ACBD3 Acyl-CoA binding domain containing 3, Sus scrofa

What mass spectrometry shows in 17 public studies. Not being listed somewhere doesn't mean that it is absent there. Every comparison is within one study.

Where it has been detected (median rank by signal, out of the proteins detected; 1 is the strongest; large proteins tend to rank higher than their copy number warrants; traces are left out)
- pancreas [rank 1300 of 6500 (2 studies, 1200 to 1400)]
- endometrium [rank 1200 of 5100 (1 study)]
- ileum [rank 980 of 3300 (1 study)]
- liver [rank 1600 of 5600 (1 study)]
- distal colon [rank 1200 of 3200 (1 study)]
- cecum [rank 1400 of 3500 (1 study)]
- stomach pylorus [rank 1400 of 3000 (1 study)]
- duodenum [rank 1600 of 3500 (1 study)]
- IPEC-J2 cells [rank 1300 of 2000 (1 study)]
- IPEC-J2 cells (Sus scrofa with Salmonella enterica) [rank 1300 of 2100 (1 study)]
- jejunum [rank 1700 of 3500 (1 study)]
- left atrium [rank 2100 of 5200 (1 study)]
- pancreatic ductal organoids [rank 2700 of 8300 (1 study)]
- right atrium [rank 2200 of 5200 (1 study)]
- anterior pituitary cells [rank 2600 of 6400 (1 study)]
- right ventricle [rank 2300 of 5000 (1 study)]
- proximal colon [rank 2000 of 3500 (1 study)]
- airway leukocytes [rank 1700 of 2400 (1 study)]
- lung [rank 2300 of 4600 (1 study)]
- longissimus dorsi muscle [rank 2400 of 5100 (1 study)]
- lung [rank 2700 of 6100 (1 study)]
- heart left ventricle [rank 2100 of 3500 (1 study)]
- left ventricle [rank 2500 of 5000 (1 study)]
- caudate nucleus [rank 2900 of 5100 (1 study)]
- cerebral cortex [rank 3000 of 4600 (1 study)]

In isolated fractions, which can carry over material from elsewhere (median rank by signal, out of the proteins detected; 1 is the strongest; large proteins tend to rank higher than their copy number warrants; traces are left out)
- artery, decellularized extracellular matrix [rank 720 of 2400 (1 study)]

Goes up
- Duchenne muscular dystrophy model (DMD exon 52 deletion) vs wild type [skeletal muscle (tibialis cranialis) of 3.5-month-old pigs]: 1.5-fold (n=3)

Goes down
- 6 months vs 0 months old, small-body Lijiang pigs [longissimus dorsi muscle of small-body Lijiang pigs]: 1.6-fold (n=3)